## CHLRE_04g221550v5 – Uncharacterized protein, Chlamydomonas reinhardtii

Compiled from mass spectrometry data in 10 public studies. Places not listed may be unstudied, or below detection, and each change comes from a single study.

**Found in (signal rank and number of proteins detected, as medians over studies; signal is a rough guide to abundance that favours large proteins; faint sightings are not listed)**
cultured cells  #1700 of 3300 (8 studies, middle half 1500 to 1900)

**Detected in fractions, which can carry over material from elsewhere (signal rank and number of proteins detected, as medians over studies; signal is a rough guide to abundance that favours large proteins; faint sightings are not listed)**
thylakoids, BN-PAGE gel region  #220 of 820 (1 study)

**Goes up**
very low CO2 (24 h) vs high CO2, in wild type — Chlamydomonas reinhardtii CC-4349 cells grown photoautotrophically — 2-fold (n=6)
very low CO2 (24 h) vs high CO2, in CP12 deletion mutant — Chlamydomonas reinhardtii CC-4349 cells grown photoautotrophically — 1.9-fold (n=6)

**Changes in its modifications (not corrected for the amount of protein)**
S745 phosphorylation (CHLRE_04g221550v5): high light for 24 h vs normal light — Chlamydomonas reinhardtii cells grown photoautotrophically in TP medium (strains CC-124, CC-125 and CC-4375 IFT46::YFP) — 3.1-fold lower (n=12)
T568 phosphorylation (CHLRE_04g221550v5): high light for 24 h vs normal light — Chlamydomonas reinhardtii cells grown photoautotrophically in TP medium (strains CC-124, CC-125 and CC-4375 IFT46::YFP) — 3-fold lower (n=12)